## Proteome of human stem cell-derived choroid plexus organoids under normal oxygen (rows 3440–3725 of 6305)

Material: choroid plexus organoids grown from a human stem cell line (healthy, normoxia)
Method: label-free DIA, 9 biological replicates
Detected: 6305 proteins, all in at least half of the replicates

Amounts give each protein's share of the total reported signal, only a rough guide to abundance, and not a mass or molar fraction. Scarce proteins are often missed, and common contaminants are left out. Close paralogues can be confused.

Rank	Gene name	Protein	Abundance (ppm)
3440	NAT1	Arylamine N-acetyltransferase 1	15
3441	AP3S1	AP-3 complex subunit sigma-1	15
3442	GATD1	Glutamine amidotransferase-like class 1 domain-containing protein 1	15
3443	DNAAF10	Dynein axonemal assembly factor 10	15
3444	WIZ	Protein Wiz	15
3445	REL	Proto-oncogene c-Rel	15
3446	GNB4	Guanine nucleotide-binding protein subunit beta-4	15
3447	FBN3	Fibrillin-3	15
3448	SMARCD2	SWI/SNF-related matrix-associated actin-dependent regulator of chromatin subfamily D member 2	15
3449	TMEM245	Transmembrane protein 245	15
3450	SPR	Sepiapterin reductase	15
3451	AK6	Adenylate kinase isoenzyme 6	15
3452	ILK	Scaffold protein ILK	15
3453	RSBN1	Lysine-specific demethylase 9	14
3454	RAB9A	Ras-related protein Rab-9A	14
3455	DNAJC5	DnaJ homolog subfamily C member 5	14
3456	CCDC47	PAT complex subunit CCDC47	14
3457	THUMPD3	tRNA (guanine(6)-N(2))-methyltransferase THUMP3	14
3458	BSDC1	BSD domain-containing protein 1	14
3459	RAB11FIP5	Rab11 family-interacting protein 5	14
3460	KIF13B	Kinesin-like protein KIF13B	14
3461	GPC4	Glypican-4	14
3462	RBPMS	RNA-binding protein with multiple splicing	14
3463	CROCC2	Ciliary rootlet coiled-coil protein 2	14
3464	ADAP1	Arf-GAP with dual PH domain-containing protein 1	14
3465	ATP6V1H	V-type proton ATPase subunit H	14
3466	SPDL1	Protein Spindly	14
3467	CUL2	Cullin-2	14
3468	NCOA5	Nuclear receptor coactivator 5	14
3469	AKAP8L	A-kinase anchor protein 8-like	14
3470	OTUD4	OTU domain-containing protein 4	14
3471	GOLM2	Protein GOLM2	14
3472	IBA57	Iron-sulfur cluster assembly factor IBA57, mitochondrial	14
3473	PAK4	Serine/threonine-protein kinase PAK 4	14
3474	TPRKB	EKC/KEOPS complex subunit TPRKB	14
3475	SYNGR1	Synaptogyrin-1	14
3476	ARHGAP12	Rho GTPase-activating protein 12	14
3477	RIOX2	Ribosomal oxygenase 2	14
3478	TMEM132A	Transmembrane protein 132A	14
3479	CRYBB1	Beta-crystallin B1	14
3480	KIF3C/KIF3B	Kinesin-like protein KIF3C	14
3481	IPO9	Importin-9	14
3482	KIF3A	Kinesin-like protein KIF3A	14
3483	MCAM	Cell surface glycoprotein MUC18	14
3484	NECTIN4	Nectin-4	14
3485	NCBP1	Nuclear cap-binding protein subunit 1	14
3486	QRICH1	Transcriptional regulator QRICH1	14
3487	ACYP1	Acylphosphatase-1	14
3488	GPAT3	Glycerol-3-phosphate acyltransferase 3	14
3489	LAMTOR2	Ragulator complex protein LAMTOR2	14
3490	HERC4	Probable E3 ubiquitin-protein ligase HERC4	14
3491	ACYP2	Acylphosphatase-2	14
3492	SPCS3	Signal peptidase complex subunit 3	14
3493	FOXRED1	FAD-dependent oxidoreductase domain-containing protein 1	14
3494	STRIP1	Striatin-interacting protein 1	14
3495	SLC27A3	Long-chain fatty acid transport protein 3	14
3496	RRAS2	Ras-related protein R-Ras2	14
3497	FAM98A	Protein FAM98A	14
3498	FBXL8	F-box/LRR-repeat protein 8	14
3499	EIF2B1	Translation initiation factor eIF2B subunit alpha	14
3500	ARL2	ADP-ribosylation factor-like protein 2	14
3501	PYCARD	Apoptosis-associated speck-like protein containing a CARD	14
3502	PLEKHA1	Pleckstrin homology domain-containing family A member 1	14
3503	GTF2A2	Transcription initiation factor IIA subunit 2	14
3504	CADM1	Cell adhesion molecule 1	14
3505	SMARCA5	SWI/SNF-related matrix-associated actin-dependent regulator of chromatin subfamily A member 5	14
3506	NUDT1	Oxidized purine nucleoside triphosphate hydrolase	14
3507	SRPK1	SRSF protein kinase 1	14
3508	STK3	Serine/threonine-protein kinase 3	14
3509	FKBP8	Peptidyl-prolyl cis-trans isomerase FKBP8	14
3510	ELP2	Elongator complex protein 2	14
3511	MAP1LC3B2/MAP1LC3B	Microtubule-associated protein 1 light chain 3 beta 2	14
3512	ST14	Suppressor of tumorigenicity 14 protein	14
3513	CUX1	Homeobox protein cut-like 1	14
3514	MAP4K4	Mitogen-activated protein kinase kinase kinase kinase 4	14
3515	UPP1	Uridine phosphorylase 1	14
3516	LRRFIP2	Leucine-rich repeat flightless-interacting protein 2	14
3517	TLE3	Transducin-like enhancer protein 3	14
3518	TSC22D1	TSC22 domain family protein 1	14
3519	DPP8	Dipeptidyl peptidase 8	14
3520	NOTCH3	Neurogenic locus notch homolog protein 3	14
3521	SORBS1	Sorbin and SH3 domain-containing protein 1	14
3522	CCDC102A	Coiled-coil domain-containing protein 102A	14
3523	UBE4A	Ubiquitin conjugation factor E4 A	14
3524	CYP27A1	Sterol 26-hydroxylase, mitochondrial	14
3525	TRMT5	tRNA (guanine(37)-N(1))-methyltransferase	14
3526	ATP2B1	Plasma membrane calcium-transporting ATPase 1	14
3527	ENOPH1	Enolase-phosphatase E1	14
3528	CNPY4	Protein canopy homolog 4	14
3529	NFKBIB	NF-kappa-B inhibitor beta	14
3530	PALS2	Protein PALS2	14
3531	FOXK2	Forkhead box protein K2	14
3532	MAGED1	Melanoma-associated antigen D1	14
3533	THG1L	Probable tRNA(His) guanylyltransferase	14
3534	WDHD1	WD repeat and HMG-box DNA-binding protein 1	14
3535	IKBKG	NF-kappa-B essential modulator	14
3536	ARFGEF3	Brefeldin A-inhibited guanine nucleotide-exchange protein 3	14
3537	GPATCH8	G patch domain-containing protein 8	14
3538	PDZRN3	E3 ubiquitin-protein ligase PDZRN3	14
3539	IFT25	Intraflagellar transport protein 25 homolog	14
3540	L1CAM	Neural cell adhesion molecule L1	14
3541	FADD	FAS-associated death domain protein	14
3542	CD151	CD151 antigen	14
3543	NIP7	60S ribosome subunit biogenesis protein NIP7 homolog	14
3544	CUL4A	Cullin-4A	14
3545	UBR3	E3 ubiquitin-protein ligase UBR3	14
3546	MSRB2	Methionine-R-sulfoxide reductase B2, mitochondrial	14
3547	WNK1	Serine/threonine-protein kinase WNK1	14
3548	MEGF8	Multiple epidermal growth factor-like domains protein 8	14
3549	ACCS	1-aminocyclopropane-1-carboxylate synthase-like protein 1	14
3550	HTRA1	Serine protease HTRA1	14
3551	FAM136A	Protein FAM136A	14
3552	ACBD6	Acyl-CoA-binding domain-containing protein 6	14
3553	XRCC4	DNA repair protein XRCC4	14
3554	ARID1A	AT-rich interactive domain-containing protein 1A	14
3555	PLXNA2	Plexin-A2	14
3556	PLEKHG3	Pleckstrin homology domain-containing family G member 3	14
3557	EPM2AIP1	EPM2A-interacting protein 1	14
3558	COLGALT2	Procollagen galactosyltransferase 2	14
3559	TMEM33	Transmembrane protein 33	14
3560	NELFE	Negative elongation factor E	14
3561	MOB1B/MOB1A	MOB kinase activator 1B	14
3562	CAB39	Calcium-binding protein 39	14
3563	NUFIP2	FMR1-interacting protein NUFIP2	14
3564	EHMT1	Histone-lysine N-methyltransferase EHMT1	14
3565	UNC119B	Protein unc-119 homolog B	14
3566	EIF1B/EIF1	Eukaryotic translation initiation factor 1b	14
3567	BLOC1S4	Biogenesis of lysosome-related organelles complex 1 subunit 4	14
3568	POLR2E	DNA-directed RNA polymerases I, II, and III subunit RPABC1	13
3569	ARIH1	E3 ubiquitin-protein ligase ARIH1	13
3570	IGF2	Insulin-like growth factor 2	13
3571	SSH3	Protein phosphatase Slingshot homolog 3	13
3572	TBC1D5	TBC1 domain family member 5	13
3573	COPG2	Coatomer subunit gamma-2	13
3574	CALCOCO1	Calcium-binding and coiled-coil domain-containing protein 1	13
3575	SCG2	Secretogranin-2	13
3576	TBCC	Tubulin-specific chaperone C	13
3577	AGT	Angiotensinogen	13
3578	MICAL1	[F-actin]-monooxygenase MICAL1	13
3579	CDC42EP4	Cdc42 effector protein 4	13
3580	TRMT10C	tRNA methyltransferase 10 homolog C	13
3581	SMAD1/SMAD5	Mothers against decapentaplegic homolog 1	13
3582	MAPK12	Mitogen-activated protein kinase 12	13
3583	TATDN3	Deoxyribonuclease TATDN3	13
3584	MRPS35	Small ribosomal subunit protein mS35	13
3585	COQ6	Ubiquinone biosynthesis monooxygenase COQ6, mitochondrial	13
3586	GSKIP	GSK3B-interacting protein	13
3587	CRNKL1	Crooked neck-like protein 1	13
3588	ACACA	Acetyl-CoA carboxylase 1	13
3589	CYP51A1	Lanosterol 14-alpha demethylase	13
3590	UGGT2	UDP-glucose:glycoprotein glucosyltransferase 2	13
3591	NIBAN1	Protein Niban 1	13
3592	CSF1	Macrophage colony-stimulating factor 1	13
3593	ALG2	Alpha-1,3/1,6-mannosyltransferase ALG2	13
3594	VPS33B	Vacuolar protein sorting-associated protein 33B	13
3595	BICD2	Protein bicaudal D homolog 2	13
3596	HACD3	Very-long-chain (3R)-3-hydroxyacyl-CoA dehydratase 3	13
3597	PBXIP1	Pre-B-cell leukemia transcription factor-interacting protein 1	13
3598	ACOT11	Acyl-coenzyme A thioesterase 11	13
3599	ANAPC1	Anaphase-promoting complex subunit 1	13
3600	LARP4	La-related protein 4	13
3601	ARHGEF12	Rho guanine nucleotide exchange factor 12	13
3602	SLC12A9	Solute carrier family 12 member 9	13
3603	XYLT1	Xylosyltransferase 1	13
3604	TJAP1	Tight junction-associated protein 1	13
3605	ARF6	ADP-ribosylation factor 6	13
3606	ELP3	Elongator complex protein 3	13
3607	SEC62	Translocation protein SEC62	13
3608	GAS7	Growth arrest-specific protein 7	13
3609	POP4	Ribonuclease P protein subunit p29	13
3610	FYTTD1	UAP56-interacting factor	13
3611	ITM2B	Integral membrane protein 2B	13
3612	CHMP6	Charged multivesicular body protein 6	13
3613	CACNA2D1	Voltage-dependent calcium channel subunit alpha-2/delta-1	13
3614	PYGO2	Pygopus homolog 2	13
3615	UTP3	Something about silencing protein 10	13
3616	MINDY3	Ubiquitin carboxyl-terminal hydrolase MINDY-3	13
3617	C4B	Complement C4-B	13
3618	LIN7A	Protein lin-7 homolog A	13
3619	GAS1	Growth arrest-specific protein 1	13
3620	AKAP8	A-kinase anchor protein 8	13
3621	SDE2	Splicing regulator SDE2	13
3622	PARVA	Alpha-parvin	13
3623	ATR	Serine/threonine-protein kinase ATR	13
3624	TXLNG	Gamma-taxilin	13
3625	FBXO3	F-box only protein 3	13
3626	MYO15B	Unconventional myosin-XVB	13
3627	EXT2	Exostosin-2	13
3628	ERLIN1	Erlin-1	13
3629	NUMBL	Numb-like protein	13
3630	TRAF2	TNF receptor-associated factor 2	13
3631	MAPT	Microtubule-associated protein tau	13
3632	ATP4A	Potassium-transporting ATPase alpha chain 1	13
3633	MAK16	Protein MAK16 homolog	13
3634	TBCEL	Tubulin-specific chaperone cofactor E-like protein	13
3635	GABARAPL2	Gamma-aminobutyric acid receptor-associated protein-like 2	13
3636	CHP1	Calcineurin B homologous protein 1	13
3637	SDF2	Stromal cell-derived factor 2	13
3638	RFC4	Replication factor C subunit 4	13
3639	SNF8	Vacuolar-sorting protein SNF8	13
3640	SPIN1	Spindlin-1	13
3641	IFIT3	Interferon-induced protein with tetratricopeptide repeats 3	13
3642	ESRP1	Epithelial splicing regulatory protein 1	13
3643	DHPS	Deoxyhypusine synthase	13
3644	MTM1	Myotubularin	13
3645	IQGAP2	Ras GTPase-activating-like protein IQGAP2	13
3646	PLEKHO2	Pleckstrin homology domain-containing family O member 2	13
3647	LYVE1	Lymphatic vessel endothelial hyaluronic acid receptor 1	13
3648	MRPL54	Large ribosomal subunit protein mL54	13
3649	HTT	Huntingtin	13
3650	MRPS7	Small ribosomal subunit protein uS7m	13
3651	PHLDB1	Pleckstrin homology-like domain family B member 1	13
3652	PSMG3	Proteasome assembly chaperone 3	13
3653	TTC27	Tetratricopeptide repeat protein 27	13
3654	UNG	Uracil-DNA glycosylase	13
3655	ZFP91	E3 ubiquitin-protein ligase ZFP91	13
3656	MTMR6	Phosphatidylinositol-3,5-bisphosphate 3-phosphatase MTMR6	13
3657	ETFDH	Electron transfer flavoprotein-ubiquinone oxidoreductase, mitochondrial	13
3658	PANK1	Pantothenate kinase 1	13
3659	DAB2	Disabled homolog 2	13
3660	FER	Tyrosine-protein kinase Fer	13
3661	ALKBH4	Alpha-ketoglutarate-dependent dioxygenase alkB homolog 4	13
3662	SULT1B1	Sulfotransferase 1B1	13
3663	CD59	CD59 glycoprotein	13
3664	ARRDC1	Arrestin domain-containing protein 1	13
3665	PPCS	Phosphopantothenate--cysteine ligase	13
3666	SCRN3	Secernin-3	13
3667	WASHC2C	WASH complex subunit 2C	13
3668	CADM2	Cell adhesion molecule 2	13
3669	KRI1	Protein KRI1 homolog	13
3670	PDCD11	Protein RRP5 homolog	13
3671	NUBPL	Iron-sulfur cluster transfer protein NUBPL	13
3672	EXT1	Exostosin-1	13
3673	PLEKHF2	Pleckstrin homology domain-containing family F member 2	13
3674	DGUOK	Deoxyguanosine kinase, mitochondrial	13
3675	BTN2A1	Butyrophilin subfamily 2 member A1	13
3676	ATAD3A	ATPase family AAA domain-containing protein 3A	13
3677	YIPF5	Protein YIPF5	13
3678	PPFIA2	Liprin-alpha-2	13
3679	MAVS	Mitochondrial antiviral-signaling protein	13
3680	FAM50A	Protein FAM50A	13
3681	UNC119	Protein unc-119 homolog A	13
3682	APOBEC3F	DNA dC->dU-editing enzyme APOBEC-3F	13
3683	WASH6P	WAS protein family homolog 6	13
3684	PPAN	Suppressor of SWI4 1 homolog	13
3685	RAB25	Ras-related protein Rab-25	13
3686	ADGRE5	Adhesion G protein-coupled receptor E5	13
3687	TM9SF2	Transmembrane 9 superfamily member 2	12
3688	JMJD6	Bifunctional arginine demethylase and lysyl-hydroxylase JMJD6	12
3689	NMNAT1	Nicotinamide/nicotinic acid mononucleotide adenylyltransferase 1	12
3690	TAPBP	Tapasin	12
3691	ZFYVE19	Abscission/NoCut checkpoint regulator	12
3692	NAP1L5	Nucleosome assembly protein 1-like 5	12
3693	GGCX	Vitamin K-dependent gamma-carboxylase	12
3694	ACAD11	Acyl-CoA dehydrogenase family member 11	12
3695	APTX	Aprataxin	12
3696	EPB41	Protein 4.1	12
3697	TCIRG1	V-type proton ATPase 116 kDa subunit a 3	12
3698	PLXDC2	Plexin domain-containing protein 2	12
3699	STK4/STK3	Serine/threonine-protein kinase 4	12
3700	PDLIM3	PDZ and LIM domain protein 3	12
3701	RPS27L	Ribosomal protein eS27-like	12
3702	SAMM50	Sorting and assembly machinery component 50 homolog	12
3703	BTD	Biotinidase	12
3704	BCL10	B-cell lymphoma/leukemia 10	12
3705	TTC5	Tetratricopeptide repeat protein 5	12
3706	SEMA4G	Semaphorin-4G	12
3707	LRRC32	Transforming growth factor beta activator LRRC32	12
3708	ACP3	Prostatic acid phosphatase	12
3709	ZNF512B	Zinc finger protein 512B	12
3710	MAPRE3	Microtubule-associated protein RP/EB family member 3	12
3711	MAPK13	Mitogen-activated protein kinase 13	12
3712	GALNT1	Polypeptide N-acetylgalactosaminyltransferase 1	12
3713	POLR1C	DNA-directed RNA polymerases I and III subunit RPAC1	12
3714	TSR2	Pre-rRNA-processing protein TSR2 homolog	12
3715	PTPN12	Tyrosine-protein phosphatase non-receptor type 12	12
3716	PHRF1	PHD and RING finger domain-containing protein 1	12
3717	PCDH7	Protocadherin-7	12
3718	RPA2	Replication protein A 32 kDa subunit	12
3719	SIRT2	NAD-dependent protein deacetylase sirtuin-2	12
3720	THBS3	Thrombospondin-3	12
3721	TOR1A	Torsin-1A	12
3722	KPNA4	Importin subunit alpha-3	12
3723	ATP6V1B1	V-type proton ATPase subunit B, kidney isoform	12
3724	PPIL3	Peptidyl-prolyl cis-trans isomerase-like 3	12
3725	METAP2	Methionine aminopeptidase 2	12